Sus scrofa Ribose-5-phosphate isomerase (RPIA)

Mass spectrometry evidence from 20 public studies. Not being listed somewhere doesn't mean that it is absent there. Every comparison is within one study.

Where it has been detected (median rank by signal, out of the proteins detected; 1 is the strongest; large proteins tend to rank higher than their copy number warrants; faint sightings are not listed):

• stomach fundus | no. 580 of 2400 (1 study)
• left ventricle | no. 900 of 5000 (1 study)
• peripheral blood mononuclear cells | no. 690 of 2800 (1 study)
• right ventricle | no. 950 of 5000 (1 study)
• blood plasma | no. 460 of 1000 (1 study)
• fermented sausage (Sus scrofa with Lactococcus lactis) | no. 650 of 1900 (1 study)
• lung | no. 1200 of 6100 (1 study)
• right atrium | no. 1200 of 5200 (1 study)
• lung | no. 1200 of 4600 (1 study)
• left atrium | no. 1300 of 5200 (1 study)
• distal colon | no. 1200 of 3200 (1 study)
• airway leukocytes | no. 1100 of 2400 (1 study)
• longissimus dorsi muscle | no. 1600 of 5100 (1 study)
• sperm | no. 960 of 1700 (1 study)
• small intestine submucosa | no. 880 of 1300 (1 study)
• proximal colon | no. 1400 of 3500 (1 study)
• duodenum | no. 1500 of 3500 (1 study)
• sperm | no. 1100 of 1800 (1 study)
• ileum | no. 1700 of 3300 (1 study)
• heart left ventricle | no. 1700 of 3500 (1 study)
• stomach pylorus | no. 1600 of 3000 (1 study)
• lung lower lobe | no. 1700 of 3200 (1 study)
• jejunum | no. 1800 of 3500 (1 study)
• lung upper lobe | no. 1700 of 2900 (1 study)
• liver | no. 2400 of 5600 (1 study)
• skeletal muscle | no. 1800 of 3000 (1 study)
• pancreas | no. 2700 of 6500 (2 studies, 2500 to 2900)
• endometrium | no. 2600 of 5100 (1 study)
• pancreatic ductal organoids | no. 4200 of 8300 (1 study)